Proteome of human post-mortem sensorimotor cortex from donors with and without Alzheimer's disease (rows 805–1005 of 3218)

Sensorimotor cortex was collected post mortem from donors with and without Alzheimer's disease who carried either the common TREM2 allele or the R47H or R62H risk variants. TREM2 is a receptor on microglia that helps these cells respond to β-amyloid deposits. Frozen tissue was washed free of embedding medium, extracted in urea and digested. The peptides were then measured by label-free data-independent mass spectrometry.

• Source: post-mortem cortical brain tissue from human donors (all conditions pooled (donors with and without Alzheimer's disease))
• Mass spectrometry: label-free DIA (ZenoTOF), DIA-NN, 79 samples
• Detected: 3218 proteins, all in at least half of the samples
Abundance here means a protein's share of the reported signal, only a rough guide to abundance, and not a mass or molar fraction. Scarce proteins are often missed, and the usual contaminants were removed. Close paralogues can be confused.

| rank | gene name | accession | description | amount (%) | found in |
| --- | --- | --- | --- | --- | --- |
| 805 | ELAVL3 | Q14576 | ELAV-like protein 3 | 0.017 | 79/79 |
| 806 | RNH1 | P13489 | Ribonuclease inhibitor | 0.017 | 79/79 |
| 807 | KPNB1 | Q14974 | Importin subunit beta-1 | 0.017 | 79/79 |
| 808 | EIF5 | P55010 | Eukaryotic translation initiation factor 5 | 0.017 | 79/79 |
| 809 | RPS6 | P62753 | Small ribosomal subunit protein eS6 | 0.017 | 79/79 |
| 810 | TMED10 | P49755 | Transmembrane emp24 domain-containing protein 10 | 0.017 | 74/79 |
| 811 | RPS4X | P62701 | Small ribosomal subunit protein eS4, X isoform | 0.017 | 79/79 |
| 812 | DDX3X | O00571 | ATP-dependent RNA helicase DDX3X | 0.017 | 79/79 |
| 813 | SRP9 | P49458 | Signal recognition particle 9 kDa protein | 0.017 | 79/79 |
| 814 | SLC25A12 | O75746 | Electrogenic aspartate/glutamate antiporter SLC25A12, mitochondrial | 0.017 | 79/79 |
| 815 | GANAB | Q14697 | Neutral alpha-glucosidase AB | 0.017 | 79/79 |
| 816 | ILF3 | Q12906 | Interleukin enhancer-binding factor 3 | 0.017 | 79/79 |
| 817 | PSMA6 | P60900 | Proteasome subunit alpha type-6 | 0.017 | 79/79 |
| 818 | RAP1GDS1 | P52306 | Rap1 GTPase-GDP dissociation stimulator 1 | 0.017 | 79/79 |
| 819 | KCTD8 | Q6ZWB6 | BTB/POZ domain-containing protein KCTD8 | 0.017 | 76/79 |
| 820 | FTL | P02792 | Ferritin light chain | 0.017 | 79/79 |
| 821 | NDUFB11 | Q9NX14 | NADH dehydrogenase [ubiquinone] 1 beta subcomplex subunit 11, mitochondrial | 0.017 | 79/79 |
| 822 | VTA1 | Q9NP79 | Vacuolar protein sorting-associated protein VTA1 homolog | 0.017 | 79/79 |
| 823 | USP14 | P54578 | Ubiquitin carboxyl-terminal hydrolase 14 | 0.017 | 79/79 |
| 824 | NDRG1 | Q92597 | Protein NDRG1 | 0.017 | 79/79 |
| 825 | S100A13 | Q99584 | Protein S100-A13 | 0.017 | 79/79 |
| 826 | DDX17 | Q92841 | Probable ATP-dependent RNA helicase DDX17 | 0.016 | 79/79 |
| 827 | OGDHL | Q9ULD0 | 2-oxoglutarate dehydrogenase-like, mitochondrial | 0.016 | 79/79 |
| 828 | G3BP2 | Q9UN86 | Ras GTPase-activating protein-binding protein 2 | 0.016 | 79/79 |
| 829 | PPP3CB | P16298 | Serine/threonine-protein phosphatase 2B catalytic subunit beta isoform | 0.016 | 79/79 |
| 830 | CAMKV | Q8NCB2 | CaM kinase-like vesicle-associated protein | 0.016 | 79/79 |
| 831 | VARS1 | P26640 | Valine--tRNA ligase | 0.016 | 79/79 |
| 832 | PGM2L1 | Q6PCE3 | Glucose 1,6-bisphosphate synthase | 0.016 | 79/79 |
| 833 | CAPZA1 | P52907 | F-actin-capping protein subunit alpha-1 | 0.016 | 79/79 |
| 834 | RPS11 | P62280 | Small ribosomal subunit protein uS17 | 0.016 | 79/79 |
| 835 | CASKIN1 | Q8WXD9 | Caskin-1 | 0.016 | 79/79 |
| 836 | RPL5 | P46777 | Large ribosomal subunit protein uL18 | 0.016 | 79/79 |
| 837 | AHNAK | Q09666 | Neuroblast differentiation-associated protein AHNAK | 0.016 | 79/79 |
| 838 | RPL13A | P40429 | Large ribosomal subunit protein uL13 | 0.016 | 79/79 |
| 839 | CAPN1 | P07384 | Calpain-1 catalytic subunit | 0.016 | 79/79 |
| 840 | STOM | P27105 | Stomatin | 0.016 | 73/79 |
| 841 | ERMN | Q8TAM6 | Ermin | 0.016 | 78/79 |
| 842 | GSR | P00390 | Glutathione reductase, mitochondrial | 0.016 | 79/79 |
| 843 | PDIA6 | Q15084 | Protein disulfide-isomerase A6 | 0.016 | 79/79 |
| 844 | DDX6 | P26196 | Probable ATP-dependent RNA helicase DDX6 | 0.016 | 79/79 |
| 845 | GDAP1 | Q8TB36 | Ganglioside-induced differentiation-associated protein 1 | 0.016 | 79/79 |
| 846 | KGD4 | P82909 | Alpha-ketoglutarate dehydrogenase component 4 | 0.016 | 79/79 |
| 847 | CRAT | P43155 | Carnitine O-acetyltransferase | 0.016 | 79/79 |
| 848 | CADM4 | Q8NFZ8 | Cell adhesion molecule 4 | 0.016 | 79/79 |
| 849 | TLN2 | Q9Y4G6 | Talin-2 | 0.016 | 79/79 |
| 850 | ACAA1 | P09110 | 3-ketoacyl-CoA thiolase, peroxisomal | 0.016 | 79/79 |
| 851 | VAPB | O95292 | Vesicle-associated membrane protein-associated protein B/C | 0.016 | 79/79 |
| 852 | SLC17A7 | Q9P2U7 | Vesicular glutamate transporter 1 | 0.016 | 79/79 |
| 853 | DYNC1LI1 | Q9Y6G9 | Cytoplasmic dynein 1 light intermediate chain 1 | 0.016 | 79/79 |
| 854 | BAG6 | P46379 | Large proline-rich protein BAG6 | 0.016 | 79/79 |
| 855 | CST3 | P01034 | Cystatin-C | 0.016 | 79/79 |
| 856 | STXBP6 | Q8NFX7 | Syntaxin-binding protein 6 | 0.016 | 79/79 |
| 857 | CLIP2 | Q9UDT6 | CAP-Gly domain-containing linker protein 2 | 0.016 | 79/79 |
| 858 | PCCB | P05166 | Propionyl-CoA carboxylase beta chain, mitochondrial | 0.016 | 79/79 |
| 859 | ARFIP1 | P53367 | Arfaptin-1 | 0.016 | 79/79 |
| 860 | GNAZ | P19086 | Guanine nucleotide-binding protein G(z) subunit alpha | 0.016 | 79/79 |
| 861 | DDX39B | Q13838 | Spliceosome RNA helicase DDX39B | 0.016 | 79/79 |
| 862 | CHID1 | Q9BWS9 | Chitinase domain-containing protein 1 | 0.016 | 77/79 |
| 863 | HPRT1 | P00492 | Hypoxanthine-guanine phosphoribosyltransferase | 0.016 | 79/79 |
| 864 | HEPACAM | Q14CZ8 | Hepatic and glial cell adhesion molecule | 0.016 | 79/79 |
| 865 | RPS14 | P62263 | Small ribosomal subunit protein uS11 | 0.015 | 79/79 |
| 866 | DDAH2 | O95865 | Putative hydrolase DDAH2 | 0.015 | 79/79 |
| 867 | FABP7 | O15540 | Fatty acid-binding protein, brain | 0.015 | 79/79 |
| 868 | RANGAP1 | P46060 | Ran GTPase-activating protein 1 | 0.015 | 79/79 |
| 869 | SCG2 | P13521 | Secretogranin-2 | 0.015 | 79/79 |
| 870 | TPP2 | P29144 | Tripeptidyl-peptidase 2 | 0.015 | 79/79 |
| 871 | SYNCRIP | O60506 | Heterogeneous nuclear ribonucleoprotein Q | 0.015 | 79/79 |
| 872 | SNRPD3 | P62318 | Small nuclear ribonucleoprotein Sm D3 | 0.015 | 79/79 |
| 873 | DBNL | Q9UJU6 | Drebrin-like protein | 0.015 | 79/79 |
| 874 | PDXP | Q96GD0 | Chronophin | 0.015 | 79/79 |
| 875 | PLIN3 | O60664 | Perilipin-3 | 0.015 | 79/79 |
| 876 | RPL30 | P62888 | Large ribosomal subunit protein eL30 | 0.015 | 79/79 |
| 877 | ATP1B2 | P14415 | Sodium/potassium-transporting ATPase subunit beta-2 | 0.015 | 79/79 |
| 878 | PDCD6 | O75340 | Programmed cell death protein 6 | 0.015 | 79/79 |
| 879 | PSMC2 | P35998 | 26S proteasome regulatory subunit 7 | 0.015 | 79/79 |
| 880 | NARS1 | O43776 | Asparagine--tRNA ligase, cytoplasmic | 0.015 | 79/79 |
| 881 | FKBP2 | P26885 | Peptidyl-prolyl cis-trans isomerase FKBP2 | 0.015 | 79/79 |
| 882 | PABPC1 | P11940 | Polyadenylate-binding protein 1 | 0.015 | 79/79 |
| 883 | NDUFA3 | O95167 | NADH dehydrogenase [ubiquinone] 1 alpha subcomplex subunit 3 | 0.015 | 79/79 |
| 884 | ATIC | P31939 | Bifunctional purine biosynthesis protein ATIC | 0.015 | 79/79 |
| 885 | SRSF6 | Q13247 | Serine/arginine-rich splicing factor 6 | 0.015 | 78/79 |
| 886 | RAB14 | P61106 | Ras-related protein Rab-14 | 0.015 | 79/79 |
| 887 | ACSL6 | Q9UKU0 | Long-chain-fatty-acid--CoA ligase 6 | 0.015 | 79/79 |
| 888 | PFKL | P17858 | ATP-dependent 6-phosphofructokinase, liver type | 0.015 | 79/79 |
| 889 | SEC22B | O75396 | Vesicle-trafficking protein SEC22b | 0.015 | 79/79 |
| 890 | NUTF2 | P61970 | Nuclear transport factor 2 | 0.015 | 79/79 |
| 891 | TRAP1 | Q12931 | Heat shock protein 75 kDa, mitochondrial | 0.015 | 79/79 |
| 892 | KIF21A | Q7Z4S6 | Kinesin-like protein KIF21A | 0.015 | 79/79 |
| 893 | TWF2 | Q6IBS0 | Twinfilin-2 | 0.015 | 79/79 |
| 894 | HNRNPDL | O14979 | Heterogeneous nuclear ribonucleoprotein D-like | 0.015 | 79/79 |
| 895 | RPL38 | P63173 | Large ribosomal subunit protein eL38 | 0.015 | 79/79 |
| 896 | CTBP1 | Q13363 | C-terminal-binding protein 1 | 0.015 | 79/79 |
| 897 | FTH1 | P02794 | Ferritin heavy chain | 0.015 | 79/79 |
| 898 | GSTO1 | P78417 | Glutathione S-transferase omega-1 | 0.015 | 79/79 |
| 899 | DUSP3 | P51452 | Dual specificity protein phosphatase 3 | 0.015 | 79/79 |
| 900 | DPYSL5 | Q9BPU6 | Dihydropyrimidinase-related protein 5 | 0.015 | 79/79 |
| 901 | PTPN11 | Q06124 | Tyrosine-protein phosphatase non-receptor type 11 | 0.015 | 79/79 |
| 902 | ATL1 | Q8WXF7 | Atlastin-1 | 0.015 | 79/79 |
| 903 | LRRC47 | Q8N1G4 | Leucine-rich repeat-containing protein 47 | 0.015 | 79/79 |
| 904 | RHOB | P62745 | Rho-related GTP-binding protein RhoB | 0.015 | 79/79 |
| 905 | HMGB1 | P09429 | High mobility group protein B1 | 0.015 | 79/79 |
| 906 | SV2B | Q7L1I2 | Synaptic vesicle glycoprotein 2B | 0.014 | 79/79 |
| 907 | PSMD3 | O43242 | 26S proteasome non-ATPase regulatory subunit 3 | 0.014 | 79/79 |
| 908 | GARS1 | P41250 | Glycine--tRNA ligase | 0.014 | 79/79 |
| 909 | BGN | P21810 | Biglycan | 0.014 | 77/79 |
| 910 | ALDH9A1 | P49189 | 4-trimethylaminobutyraldehyde dehydrogenase | 0.014 | 79/79 |
| 911 | AP1B1 | Q10567 | AP-1 complex subunit beta-1 | 0.014 | 79/79 |
| 912 | VPS4A | Q9UN37 | Vacuolar protein sorting-associated protein 4A | 0.014 | 79/79 |
| 913 | SYNGAP1 | Q96PV0 | Ras/Rap GTPase-activating protein SynGAP | 0.014 | 79/79 |
| 914 | KIF2A | O00139 | Kinesin-like protein KIF2A | 0.014 | 79/79 |
| 915 | AKR1C3 | P42330 | Aldo-keto reductase family 1 member C3 | 0.014 | 79/79 |
| 916 | HPX | P02790 | Hemopexin | 0.014 | 72/79 |
| 917 | PAFAH1B3 | Q15102 | Platelet-activating factor acetylhydrolase IB subunit alpha1 | 0.014 | 79/79 |
| 918 | FLOT1 | O75955 | Flotillin-1 | 0.014 | 79/79 |
| 919 | EPN1 | Q9Y6I3 | Epsin-1 | 0.014 | 79/79 |
| 920 | LANCL2 | Q9NS86 | LanC-like protein 2 | 0.014 | 79/79 |
| 921 | RTCB | Q9Y3I0 | RNA-splicing ligase RtcB homolog | 0.014 | 79/79 |
| 922 | SNX6 | Q9UNH7 | Sorting nexin-6 | 0.014 | 79/79 |
| 923 | RAB3C | Q96E17 | Ras-related protein Rab-3C | 0.014 | 78/79 |
| 924 | PSMA2 | P25787 | Proteasome subunit alpha type-2 | 0.014 | 79/79 |
| 925 | GUK1 | Q16774 | Guanylate kinase | 0.014 | 79/79 |
| 926 | DARS1 | P14868 | Aspartate--tRNA ligase, cytoplasmic | 0.014 | 79/79 |
| 927 | EEF1D | P29692 | Elongation factor 1-delta | 0.014 | 79/79 |
| 928 | COPS6 | Q7L5N1 | COP9 signalosome complex subunit 6 | 0.014 | 79/79 |
| 929 | MECP2 | P51608 | Methyl-CpG-binding protein 2 | 0.014 | 79/79 |
| 930 | PPP3R1 | P63098 | Calcineurin subunit B type 1 | 0.014 | 79/79 |
| 931 | CSNK2B | P67870 | Casein kinase II subunit beta | 0.014 | 79/79 |
| 932 | PRPS1 | P60891 | Ribose-phosphate pyrophosphokinase 1 | 0.014 | 79/79 |
| 933 | CACNA2D1 | P54289 | Voltage-dependent calcium channel subunit alpha-2/delta-1 | 0.014 | 79/79 |
| 934 | CYB5R3 | P00387 | NADH-cytochrome b5 reductase 3 | 0.014 | 79/79 |
| 935 | RPL21 | P46778 | Large ribosomal subunit protein eL21 | 0.014 | 79/79 |
| 936 | PSPC1 | Q8WXF1 | Paraspeckle component 1 | 0.014 | 79/79 |
| 937 | SERPINA3 | P01011 | Alpha-1-antichymotrypsin | 0.014 | 77/79 |
| 938 | PDIA4 | P13667 | Protein disulfide-isomerase A4 | 0.014 | 79/79 |
| 939 | LAMTOR4 | Q0VGL1 | Ragulator complex protein LAMTOR4 | 0.014 | 78/79 |
| 940 | ABHD10 | Q9NUJ1 | Palmitoyl-protein thioesterase ABHD10, mitochondrial | 0.014 | 79/79 |
| 941 | CUL2 | Q13617 | Cullin-2 | 0.014 | 79/79 |
| 942 | CHCHD3 | Q9NX63 | MICOS complex subunit MIC19 | 0.014 | 79/79 |
| 943 | ACYP2 | P14621 | Acylphosphatase-2 | 0.014 | 79/79 |
| 944 | ICAM5 | Q9UMF0 | Intercellular adhesion molecule 5 | 0.014 | 79/79 |
| 945 | HGS | O14964 | Hepatocyte growth factor-regulated tyrosine kinase substrate | 0.014 | 79/79 |
| 946 | DMXL2 | Q8TDJ6 | DmX-like protein 2 | 0.014 | 79/79 |
| 947 | MPP1 | Q00013 | 55 kDa erythrocyte membrane protein | 0.014 | 79/79 |
| 948 | APMAP | Q9HDC9 | Adipocyte plasma membrane-associated protein | 0.014 | 79/79 |
| 949 | RPS17 | P08708 | Small ribosomal subunit protein eS17 | 0.014 | 79/79 |
| 950 | DYNC1I1 | O14576 | Cytoplasmic dynein 1 intermediate chain 1 | 0.014 | 79/79 |
| 951 | SH3BGRL3 | Q9H299 | SH3 domain-binding glutamic acid-rich-like protein 3 | 0.014 | 79/79 |
| 952 | ABLIM1 | O14639 | Actin-binding LIM protein 1 | 0.014 | 79/79 |
| 953 | DNAJA1 | P31689 | DnaJ homolog subfamily A member 1 | 0.014 | 79/79 |
| 954 | SERPINF1 | P36955 | Pigment epithelium-derived factor | 0.014 | 70/79 |
| 955 | ARHGAP26 | Q9UNA1 | Rho GTPase-activating protein 26 | 0.014 | 79/79 |
| 956 | PRKCG | P05129 | Protein kinase C gamma type | 0.014 | 79/79 |
| 957 | SGIP1 | Q9BQI5 | SH3-containing GRB2-like protein 3-interacting protein 1 | 0.014 | 79/79 |
| 958 | SH3BGRL2 | Q9UJC5 | SH3 domain-binding glutamic acid-rich-like protein 2 | 0.014 | 79/79 |
| 959 | PACS1 | Q6VY07 | Phosphofurin acidic cluster sorting protein 1 | 0.014 | 79/79 |
| 960 | ECI2 | O75521 | Enoyl-CoA delta isomerase 2 | 0.014 | 79/79 |
| 961 | ABI1 | Q8IZP0 | Abl interactor 1 | 0.014 | 79/79 |
| 962 | CLASP2 | O75122 | CLIP-associating protein 2 | 0.014 | 79/79 |
| 963 | PIP5K1C | O60331 | Phosphatidylinositol 4-phosphate 5-kinase type-1 gamma | 0.014 | 79/79 |
| 964 | ANK3 | Q12955 | Ankyrin-3 | 0.014 | 79/79 |
| 965 | DPYSL4 | O14531 | Dihydropyrimidinase-related protein 4 | 0.014 | 79/79 |
| 966 | CORO1C | Q9ULV4 | Coronin-1C | 0.014 | 79/79 |
| 967 | UPF1 | Q92900 | Regulator of nonsense transcripts 1 | 0.014 | 79/79 |
| 968 | GNG7 | O60262 | Guanine nucleotide-binding protein G(I)/G(S)/G(O) subunit gamma-7 | 0.014 | 79/79 |
| 969 | CORO1B | Q9BR76 | Coronin-1B | 0.014 | 79/79 |
| 970 | A2M | P01023 | Alpha-2-macroglobulin | 0.013 | 79/79 |
| 971 | SET | Q01105 | Protein SET | 0.013 | 77/79 |
| 972 | CSNK2A1 | P68400 | Casein kinase II subunit alpha | 0.013 | 79/79 |
| 973 | AGAP2 | Q99490 | Arf-GAP with GTPase, ANK repeat and PH domain-containing protein 2 | 0.013 | 79/79 |
| 974 | SRSF2 | Q01130 | Serine/arginine-rich splicing factor 2 | 0.013 | 79/79 |
| 975 | RPL3 | P39023 | Large ribosomal subunit protein uL3 | 0.013 | 79/79 |
| 976 | SLC4A4 | Q9Y6R1 | Electrogenic sodium bicarbonate cotransporter 1 | 0.013 | 79/79 |
| 977 | ADRM1 | Q16186 | Proteasomal ubiquitin receptor ADRM1 | 0.013 | 79/79 |
| 978 | ACAD8 | Q9UKU7 | Isobutyryl-CoA dehydrogenase, mitochondrial | 0.013 | 79/79 |
| 979 | SRP14 | P37108 | Signal recognition particle 14 kDa protein | 0.013 | 79/79 |
| 980 | DCLK2 | Q8N568 | Serine/threonine-protein kinase DCLK2 | 0.013 | 79/79 |
| 981 | ME2 | P23368 | NAD-dependent malic enzyme, mitochondrial | 0.013 | 79/79 |
| 982 | TPD52 | P55327 | Tumor protein D52 | 0.013 | 79/79 |
| 983 | CKM | P06732 | Creatine kinase M-type | 0.013 | 75/79 |
| 984 | ARFIP2 | P53365 | Arfaptin-2 | 0.013 | 79/79 |
| 985 | HSDL2 | Q6YN16 | Hydroxysteroid dehydrogenase-like protein 2 | 0.013 | 79/79 |
| 986 | RPL7 | P18124 | Large ribosomal subunit protein uL30 | 0.013 | 79/79 |
| 987 | NTM | Q9P121 | Neurotrimin | 0.013 | 79/79 |
| 988 | DYNLL2 | Q96FJ2 | Dynein light chain 2, cytoplasmic | 0.013 | 79/79 |
| 989 | GAS7 | O60861 | Growth arrest-specific protein 7 | 0.013 | 79/79 |
| 990 | UBQLN1 | Q9UMX0 | Ubiquilin-1 | 0.013 | 79/79 |
| 991 | SLIRP | Q9GZT3 | SRA stem-loop-interacting RNA-binding protein, mitochondrial | 0.013 | 79/79 |
| 992 | VPS29 | Q9UBQ0 | Vacuolar protein sorting-associated protein 29 | 0.013 | 79/79 |
| 993 | ACTN2 | P35609 | Alpha-actinin-2 | 0.013 | 79/79 |
| 994 | HYOU1 | Q9Y4L1 | Hypoxia up-regulated protein 1 | 0.013 | 79/79 |
| 995 | SLC25A11 | Q02978 | Mitochondrial 2-oxoglutarate/malate carrier protein | 0.013 | 79/79 |
| 996 | YARS1 | P54577 | Tyrosine--tRNA ligase, cytoplasmic | 0.013 | 79/79 |
| 997 | TXNDC17 | Q9BRA2 | Thioredoxin domain-containing protein 17 | 0.013 | 79/79 |
| 998 | ACADM | P11310 | Medium-chain specific acyl-CoA dehydrogenase, mitochondrial | 0.013 | 79/79 |
| 999 | RAB6B | Q9NRW1 | Ras-related protein Rab-6B | 0.013 | 79/79 |
| 1000 | GNL1 | P36915 | Guanine nucleotide-binding protein-like 1 | 0.013 | 79/79 |
| 1001 | SAR1A | Q9NR31 | Small COPII coat GTPase SAR1A | 0.013 | 78/79 |
| 1002 | DNAJA3 | Q96EY1 | DnaJ homolog subfamily A member 3, mitochondrial | 0.013 | 79/79 |
| 1003 | S100A6 | P06703 | Protein S100-A6 | 0.013 | 79/79 |
| 1004 | AGK | Q53H12 | Acylglycerol kinase, mitochondrial | 0.013 | 79/79 |
| 1005 | STRAP | Q9Y3F4 | Serine-threonine kinase receptor-associated protein | 0.013 | 79/79 |